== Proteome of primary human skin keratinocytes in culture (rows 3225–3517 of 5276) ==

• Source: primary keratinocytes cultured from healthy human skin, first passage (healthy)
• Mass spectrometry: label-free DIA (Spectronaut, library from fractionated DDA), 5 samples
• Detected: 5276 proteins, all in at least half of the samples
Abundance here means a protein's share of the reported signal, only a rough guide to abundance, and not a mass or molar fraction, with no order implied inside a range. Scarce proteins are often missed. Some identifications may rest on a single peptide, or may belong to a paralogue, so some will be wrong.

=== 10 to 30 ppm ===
• AACS
• ABCB7
• ABCB8
• ABCC1
• ABCF3
• ABHD14B
• ABR
• ACOX1
• ACP2
• ADAM17
• AFAP1L2
• AHCTF1
• AIP
• AKR1B1
• AKT1S1
• ALDH16A1
• ALG1
• ANKLE2
• ANO6
• ANTXR2
• AP3M2
• APIP
• APOBEC3C
• AQR
• ATG4B
• ATG5
• ATP2A3
• ATP6AP2
• ATP6V1D
• ATXN10
• ATXN2
• BAD
• BICD1
• BMP2K
• BRIX1
• BUD13
• C2CD2
• CA12
• CBFB
• CCDC127
• CCDC85C
• CDC42BPA
• CEBPZ
• CEP170B
• CHMP1A
• CHMP6
• CIT
• CLASP2
• CLN5
• CMPK1
• CNOT3
• CNPY2
• COG4
• COMMD1
• COPS7B
• CORO7
• COX6C
• CPT1A
• CREG1
• CRNKL1
• CTTNBP2NL
• CUL4A
• CWC15
• CWF19L1
• CYBRD1
• DBT
• DCAF7
• DDA1
• DDI2
• DDX10
• DDX49
• DHPS
• DNAAF5
• DNAJC2
• DNMT1
• DOCK5
• DOCK6
• DPP7
• EHHADH
• EIF2B1
• ELP1
• EMC8
• ENSA
• ERBIN
• ERGIC3
• ERLEC1
• ESRP2
• EXOC2
• EXOC7
• FAF1
• FBXO7
• FLAD1
• FLOT1
• FNDC3B
• GAK
• GCLC
• GFAP
• GGPS1
• GIT1
• GIT2
• GJA1
• GNA15
• GNL1
• GNPDA1
• GNPNAT1
• GOLGB1
• GOLIM4
• GOLPH3L
• GOLT1B
• GPT2
• GTF2A1
• GTF2F2
• GTF3C5
• HSF1
• IAH1
• IBA57
• IFRD2
• IKBKG
• IL1RN
• INTS11
• IRGQ
• ISY1
• KDM1A
• KIDINS220
• KIF1B
• KNL1
• KRT80
• KTN1
• LDAH
• LEO1
• LPXN
• LRATD2
• LSR
• MAN2A2
• MAP1B
• MAPK14
• MBOAT2
• MCM3AP
• METAP2
• METTL3
• MFGE8
• MFN2
• MICAL1
• MICAL3
• MINK1
• MMS19
• MOV10
• MPO
• MRPL3
• MRPL47
• MRPL57
• MST1R
• MTMR6
• MX1
• MZT2B
• NAF1
• NARS
• NAV1
• NCAPD2
• NDUFB1
• NEDD1
• NEMF
• NHSL3
• NOL10
• NT5C
• NT5DC1
• NTPCR
• NUDCD3
• NUP62
• OSBPL9
• OXA1L
• OXSM
• P3H1
• PAPOLA
• PAXX
• PCM1
• PCYOX1L
• PEPD
• PHLDB2
• PIR
• PLA2G4A
• PLAU
• PLEKHA2
• PLEKHG3
• PLSCR1
• PMM2
• PMVK
• POC1B-GALNT4
• POLD3
• POLR2C
• PPID
• PPM1A
• PPM1B
• PQBP1
• PRKAR1A
• PRKCD
• PRMT3
• PRP4K
• PSMB8
• PSMG3
• PSTPIP2
• PTGR1
• PTK7
• PURA
• QKI
• QTRT1
• RAB11FIP5
• RAB12
• RAB3A
• RAB8B
• RABEP1
• RABGGTB
• RANBP3
• RBFOX2
• RBM42
• RBM5
• RING1
• RNASEH2A
• RPRD1A
• RRAGC
• RUFY1
• SAFB2
• SCYL2
• SEC22A
• SEC23IP
• SELENOH
• SGPP1
• SHOC2
• SIN3A
• SKIC3
• SLC12A2
• SLC15A3
• SLC39A14
• SLC9A1
• SLX9
• SMARCA4
• SMPD4
• SMURF1
• SNAP23
• SNCA
• SRPK1
• STAG2
• STAT6
• STAU2
• STK25
• STX10
• STX16
• STX4
• STX6
• SUPT5H
• SYMPK
• TACC2
• TARS2
• TFB1M
• TGM2
• TGOLN2
• THBS2
• THNSL1
• THOC5
• THOP1
• TIPRL
• TMA7
• TMED3
• TMEM106B
• TMEM237
• TMEM63A
• TNPO2
• TOM1L2
• TRAF6
• TRAPPC1
• TRIM16
• TRIM22
• TRMT5
• TRMT6
• TSNAX
• TSR1
• TTC19
• TUBG1
• TXLNG
• UBA5
• UBE2H
• UBQLN4
• UFSP2
• UHRF2
• WASH3P/WASH2P
• WASHC4
• WDFY1
• WDR44
• XPNPEP3
• XPO4
• YIF1B
• YTHDF3
• ZNF598